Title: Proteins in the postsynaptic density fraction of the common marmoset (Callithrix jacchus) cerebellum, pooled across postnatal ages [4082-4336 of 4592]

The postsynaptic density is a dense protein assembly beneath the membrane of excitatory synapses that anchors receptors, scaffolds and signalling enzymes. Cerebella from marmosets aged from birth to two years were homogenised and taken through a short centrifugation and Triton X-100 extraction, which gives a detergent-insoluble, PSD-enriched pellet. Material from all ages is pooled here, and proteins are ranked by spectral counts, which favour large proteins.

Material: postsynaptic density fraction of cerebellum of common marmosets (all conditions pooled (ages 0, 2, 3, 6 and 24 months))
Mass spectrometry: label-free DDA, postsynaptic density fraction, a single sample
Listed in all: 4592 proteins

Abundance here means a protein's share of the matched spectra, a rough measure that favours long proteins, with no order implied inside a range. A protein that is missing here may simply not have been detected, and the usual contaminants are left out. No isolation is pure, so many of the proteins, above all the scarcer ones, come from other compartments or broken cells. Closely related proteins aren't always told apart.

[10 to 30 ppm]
adenosine 3'-phospho 5'-phosphosulfate transporter 1 (gi1060930460); zinc finger protein 506-like isoform X1 (gi1060931179); LOW QUALITY PROTEIN: collagen alpha-2(IV) chain (gi1060932665); RNA-binding protein 26 isoform X1 (gi1060933428); vacuolar protein-sorting-associated protein 36 isoform X1 (gi1060933666); lysine-specific demethylase PHF2 (gi1060934030); structural maintenance of chromosomes protein 5 (gi1060934421); peroxisome assembly protein 26 isoform X1 (gi1060936540); ran-specific GTPase-activating protein isoform X1 (gi1060936646); beta-adrenergic receptor kinase 2 (gi1060936826); LOW QUALITY PROTEIN: aspartate beta-hydroxylase domain-containing protein 2 (gi1060936838); protein chibby homolog 1 isoform X4 (gi1060937368); presenilin-1 isoform X1 (gi1060940053); thyroid receptor-interacting protein 11 isoform X2 (gi1060940414); serine/threonine-protein kinase VRK1 isoform X1 (gi1060940556); etoposide-induced protein 2.4 homolog isoform X1 (gi1060941771); protein FAM168A isoform X1 (gi1060942464); neuron navigator 2 isoform X3 (gi1060943055); paired box protein Pax-6 isoform X1 (gi1060943152); mitogen-activated protein kinase kinase kinase kinase 2 isoform X1 (gi1060944040); THO complex subunit 6 homolog isoform X2 (gi1060945577); E3 ubiquitin-protein ligase MGRN1 (gi1060945713); prolyl 4-hydroxylase subunit alpha-1 isoform X1 (gi1060946879); glycerol-3-phosphate acyltransferase 1, mitochondrial isoform X1 (gi1060947928); adhesion G protein-coupled receptor A1 (gi1060948446); LOW QUALITY PROTEIN: tripartite motif-containing protein 72 (gi1060948581); exostosin-like 3 (gi1060949696); mRNA cap guanine-N7 methyltransferase (gi1060950358).
LOW QUALITY PROTEIN: Alstrom syndrome protein 1 (gi1060950967); annexin A4 (gi1060951931); uncharacterized protein FLJ45252 (gi1060951936); dystrobrevin beta isoform X1 (gi1060952844); zinc finger and BTB domain-containing protein 20 isoform X1 (gi1060953336); nuclear receptor subfamily 2 group C member 2 isoform X2 (gi1060955177); intraflagellar transport protein 122 homolog (gi1060955211); peroxisome biogenesis factor 2 isoform X1 (gi1060956443); KH domain-containing, RNA-binding, signal transduction-associated protein 3 isoform X1 (gi1060957073); nicotinamide/nicotinic acid mononucleotide adenylyltransferase 3 isoform X1 (gi1060958093); LOW QUALITY PROTEIN: cytoplasmic protein NCK1 (gi1060958214); angiomotin-like protein 2 isoform X1 (gi1060958300); upstream-binding protein 1 isoform X1 (gi1060958620); solute carrier family 25 member 44 (gi1060960391); myocyte-specific enhancer factor 2D (gi1060960417); nuclear envelope pore membrane protein POM 121C isoform X1 (gi1060962522); procollagen-lysine,2-oxoglutarate 5-dioxygenase 3 (gi1060962571); RUN and FYVE domain-containing protein 1 isoform X2 (gi1060963785); adenine phosphoribosyltransferase (gi1060967890); trafficking protein particle complex subunit 2-like protein isoform X1 (gi1060967892); thymidine kinase 2, mitochondrial (gi1060968082); dnaJ homolog subfamily C member 28 isoform X1 (gi1060970413); protein FAM98C isoform X1 (gi1060974943); small glutamine-rich tetratricopeptide repeat-containing protein alpha isoform X1 (gi1060976120); unconventional myosin-If (gi1060976396); transmembrane protein 192 isoform X5 (gi1060978424); SH3 domain-containing protein 19 isoform X1 (gi1060978790); fibroblast growth factor receptor substrate 3 isoform X1 (gi1060985884).
NKG2D ligand 3-like (gi1060989069); protein SERAC1 isoform X1 (gi1060989352); LOW QUALITY PROTEIN: chromodomain-helicase-DNA-binding protein 3 (gi1060990729); mitochondrial import receptor subunit TOM34 (gi1060993124); regulator of G-protein signaling 19 isoform X1 (gi1060994112); LOW QUALITY PROTEIN: telomerase-binding protein EST1A (gi1060994239); histone deacetylase 5 isoform X1 (gi1060995577); cordon-bleu protein-like 1 (gi1061001985); chromodomain-helicase-DNA-binding protein 2 (gi1061002735); basic leucine zipper and W2 domain-containing protein 1 isoform X1 (gi1061005537); phosphatidylinositol 3,4,5-trisphosphate 5-phosphatase 1 (gi1061007277); LOW QUALITY PROTEIN: basement membrane-specific heparan sulfate proteoglycan core protein (gi1061008329); transmembrane protein 50A isoform X1 (gi1061010434); sodium- and chloride-dependent glycine transporter 1 isoform X1 (gi1061011210); LOW QUALITY PROTEIN: leucine-rich repeat-containing protein 7 (gi1061011971); volume-regulated anion channel subunit LRRC8B isoform X1 (gi1061012283); protein phosphatase 1J (gi1061012759); transformer-2 protein homolog alpha (gi1061013734); basic leucine zipper and W2 domain-containing protein 2 isoform X1 (gi1061013877); GTP-binding protein 10 isoform X1 (gi1061014140); LOW QUALITY PROTEIN: acid-sensing ion channel 1 (gi1061016719); fibroblast growth factor receptor substrate 2 (gi1061017371); PRKC apoptosis WT1 regulator protein (gi1061017522); nucleoporin Nup37 isoform X1 (gi1061017873); AP-1 complex subunit sigma-2 isoform X1 (gi1061019433); SH3 domain-binding glutamic acid-rich-like protein, partial (gi1061020212); immunoglobulin-binding protein 1 (gi1061020512); SLIT and NTRK-like protein 2 (gi1061020906).
NTF2-related export protein 2 isoform X1 (gi1061020938); PCI domain containing 2 (predicted) (gi166064940); exosome complex component RRP40 isoform X1 (gi296190341); vesicular integral-membrane protein VIP36 (gi296193496); colorectal mutant cancer protein isoform X1 (gi296193955); lipoma HMGIC fusion partner-like 2 protein (gi296194265); AP-3 complex subunit beta-1 isoform X1 (gi296194273); signal peptidase complex subunit 3 (gi296195130); importin subunit alpha-1 (gi296195431); ATPase WRNIP1 isoform X1 (gi296197529); bystin (gi296198147); Golgi-associated PDZ and coiled-coil motif-containing protein isoform X1 (gi296199103); peroxisomal biogenesis factor 3 (gi296199379); transmembrane protein 97 (gi296202236); carbonic anhydrase-related protein 10 (gi296202435); DNA topoisomerase 2-alpha isoform X1 (gi296202778); nuclear protein localization protein 4 homolog isoform X1 (gi296203397); zinc finger CCCH domain-containing protein 15 (gi296205035); sterol 26-hydroxylase, mitochondrial (gi296205615); integrin-linked kinase-associated serine/threonine phosphatase 2C isoform X1 (gi296205975); dnaJ homolog subfamily C member 1 (gi296206288); peptidyl-prolyl cis-trans isomerase E isoform X1 (gi296207581); translation initiation factor eIF-2B subunit gamma (gi296207782); olfactomedin-like protein 3 (gi296208912); calumenin isoform X1 (gi296210689); coatomer subunit zeta-1 (gi296211880); calcium/calmodulin-dependent 3',5'-cyclic nucleotide phosphodiesterase 1B isoform X1 (gi296211904); THAP domain-containing protein 2 (gi296212379).
leukotriene A-4 hydrolase isoform X1 (gi296212630); 26S proteasome non-ATPase regulatory subunit 9 (gi296213157); uveal autoantigen with coiled-coil domains and ankyrin repeats isoform X1 (gi296213590); protein PML isoform X1 (gi296213665); nucleolar and spindle-associated protein 1 isoform X1 (gi296214127); junctophilin-4 (gi296214588); proteasome activator complex subunit 2 (gi296214624); protein sel-1 homolog 1 isoform X1 (gi296215648); complex I assembly factor TMEM126B, mitochondrial isoform X1 (gi296216908); remodeling and spacing factor 1 isoform X1 (gi296216988); transmembrane protein 9B isoform X1 (gi296217509); zinc finger protein-like 1 isoform X1 (gi296218718); nucleoside diphosphate kinase, mitochondrial isoform X1 (gi296219200); serine/threonine-protein phosphatase 2B catalytic subunit gamma isoform isoform X1 (gi296221785); CCR4-NOT transcription complex subunit 7 (gi296221883); tyrosine-protein kinase SgK223 (gi296221904); transmembrane protein 131 isoform X1 (gi296223006); hexokinase-2 (gi296223470); sprouty-related, EVH1 domain-containing protein 2 isoform X1 (gi296223692); protein phosphatase 1B isoform X1 (gi296223978); putative peptidyl-tRNA hydrolase PTRHD1 (gi296224367); actin-like protein 6A isoform X1 (gi296224631); ATP-binding cassette sub-family F member 3 (gi296224708); large subunit GTPase 1 homolog (gi296224887); copine-9 isoform X1 (gi296225792); rab-like protein 3 isoform X1 (gi296226158); LOW QUALITY PROTEIN: RB1-inducible coiled-coil protein 1 (gi296226461); myelin P2 protein (gi296226796).
LOW QUALITY PROTEIN: elongation factor G, mitochondrial (gi296227707); laminin subunit gamma-1 (gi296229572); xenotropic and polytropic retrovirus receptor 1 (gi296229644); importin-9 isoform X1 (gi296230405); kinesin-like protein KIF26B (gi296230802); LOW QUALITY PROTEIN: collagen alpha-2(VI) chain (gi296232327); solute carrier family 35 member E1 (gi296233200); sodium channel subunit beta-1 isoform X1 (gi296233533); N-acetyltransferase 14 (gi296234659); scavenger receptor class F member 2 (gi296236933); filamin-interacting protein FAM101B (gi296238066); LOW QUALITY PROTEIN: dol-P-Man:Man(7)GlcNAc(2)-PP-Dol alpha-1,6-mannosyltransferase (gi390458928); E3 ubiquitin-protein ligase SMURF1 isoform X1 (gi390459076); Bardet-Biedl syndrome 7 protein isoform X1 (gi390460473); gamma-aminobutyric acid receptor subunit beta-1 (gi390460895); GPI transamidase component PIG-T isoform X1 (gi390462646); Golgi SNAP receptor complex member 1 isoform X1 (gi390463321); V-type proton ATPase 116 kDa subunit a isoform X1 (gi390468343); serine palmitoyltransferase 2 (gi390469372); LOW QUALITY PROTEIN: pannexin-1 (gi390469921); leucine zipper protein 2 isoform X1 (gi390470344); F-box/LRR-repeat protein 16 (gi390471016); SH3 and PX domain-containing protein 2A isoform X1 (gi390473125); LOW QUALITY PROTEIN: egl nine homolog 1 (gi390477656); nucleoredoxin isoform 1 (gi532200861); VPS10 domain-containing receptor SorCS2 precursor (gi532207841); plexin-A3 precursor (gi532210835); serine/arginine-rich splicing factor 11 isoform 1 (gi532218477).
A disintegrin and metalloproteinase with thrombospondin motifs 4 preproprotein (gi532271182); hyaluronan and proteoglycan link protein 3 precursor (gi532271198); protein unc-79 homolog (gi532277276); DNA-binding protein A isoform a (gi532277554); metastasis-associated protein MTA1 isoform MTA1 (gi532280378); transmembrane protein 178A isoform 1 precursor (gi532283492); phosphatidylinositide phosphatase SAC2 isoform 1 (gi532288088); filamin-A isoform 2 (gi532289232); mitotic-spindle organizing protein 2B (gi532291920); 1-phosphatidylinositol 4,5-bisphosphate phosphodiesterase delta-1 isoform 2 (gi532332233); glutaminyl-peptide cyclotransferase-like protein isoform 1 (gi532335141); protein tweety homolog 1 isoform 2 (gi532342779); plexin-A4 isoform 1 precursor (gi532345865); mediator of RNA polymerase II transcription subunit 24 isoform 1 (gi532347437); aldehyde dehydrogenase family 16 member A1 isoform 1 (gi532440731); transmembrane protein 214 isoform 1 (gi532441659); beta-glucuronidase precursor (gi532442767); scaffold attachment factor B1 isoform 2 (gi532445689); elongator complex protein 4 (gi532447517); cullin-7 isoform 2 (gi532447603); calpain-7 (gi532451379); COMM domain-containing protein 3 (gi532503382); phospholipid scramblase 3 (gi532504236); proline-serine-threonine phosphatase-interacting protein 1 (gi532506706); abhydrolase domain-containing protein FAM108B1 isoform 2 precursor (gi532508388); replication factor C subunit 4 (gi532509719); autophagy-related protein 2 homolog B (gi532510451); calcium homeostasis endoplasmic reticulum protein (gi532511458).
nucleoporin Nup43 (gi532511526); transmembrane protein 186 (gi532513060); Golgi integral membrane protein 4 (gi532514490); ribosomal protein S6 kinase alpha-4 isoform a (gi532515212); zinc finger protein 22 (gi532516660); phosphatidylinositol 4-phosphate 3-kinase C2 domain-containing subunit beta (gi532517238); phosphatidylinositol 3,4,5-trisphosphate 5-phosphatase 2 (gi532517624); PDZ domain-containing protein 4 (gi532517830); proline-rich protein 12 (gi532519584); GRAM domain-containing protein 4 (gi532522174); guanine nucleotide-binding protein G(olf) subunit alpha isoform 1 (gi532522306); protein bicaudal D homolog 2 isoform 1 (gi532523832); S-formylglutathione hydrolase isoform X1 (gi675636813); phospholipid phosphatase-related protein type 1 (gi675638710); bcl-2-like protein 13 isoform X1 (gi675640370); ubiquitin fusion degradation protein 1 homolog isoform X1 (gi675640448); PRKCA-binding protein isoform X2 (gi675641464); ADP-ribosylation factor GTPase-activating protein 3 isoform X1 (gi675641658); soluble lamin-associated protein of 75 kDa isoform X1 (gi675645714); protein phosphatase 1K, mitochondrial isoform X1 (gi675648622); bcl-2-like protein 1 isoform X1 (gi675655690); protein kinase C-binding protein 1 isoform X1 (gi675656973); proteasomal ubiquitin receptor ADRM1 isoform X1 (gi675657404); LIM domain-containing protein 2 (gi675659027); chromobox protein homolog 1 (gi675660465); F-box/LRR-repeat protein 20 isoform X1 (gi675660586); mitochondrial ornithine transporter 1 isoform X1 (gi675662392); ADP-ribosylation factor-like protein 6-interacting protein 6 isoform X1 (gi675664251).
rho-related GTP-binding protein RhoE (gi675664308); adaptin ear-binding coat-associated protein 2 isoform X1 (gi675668278); pre-mRNA-splicing factor 38A isoform X1 (gi675670126); late secretory pathway protein AVL9 homolog isoform X1 (gi675672078); probable C-mannosyltransferase DPY19L1 (gi675672129); UPF0577 protein KIAA1324-like homolog (gi675673546); rap guanine nucleotide exchange factor 3 isoform X1 (gi675676217); calcineurin B homologous protein 3 (gi675683900); paired amphipathic helix protein Sin3a (gi675686402); 39S ribosomal protein L52, mitochondrial isoform X1 (gi675688654); protein FAM76B isoform X3 (gi675695781); N-terminal kinase-like protein isoform X1 (gi675702567); intraflagellar transport protein 140 homolog isoform X1 (gi675704700); heme oxygenase 2 (gi675705699); ubiquitin carboxyl-terminal hydrolase 31 (gi675706818); cGMP-dependent protein kinase 1 isoform X2 (gi675709697); protein spire homolog 1 isoform X4 (gi675715317); THO complex subunit 1 isoform X1 (gi675715926); nucleolysin TIA-1 isoform X1 (gi675721101); uncharacterized protein NCBP2-AS2 (gi675726529); transmembrane and coiled-coil domains protein 1 isoform X1 (gi675730698); protein TFG isoform X1 (gi675732583); claudin domain-containing protein 1 isoform X2 (gi675732740); RNA-binding protein 12B (gi675734688); secretory carrier-associated membrane protein 3 isoform X1 (gi675743842); C4b-binding protein alpha chain (gi675749414); tubulin polyglutamylase complex subunit 1 (gi675756037); procollagen galactosyltransferase 1 (gi675758996).
synaptotagmin-5 isoform X1 (gi675764106); motile sperm domain-containing protein 2 isoform X2 (gi675765456); protein PBDC1 isoform X1 (gi675768011).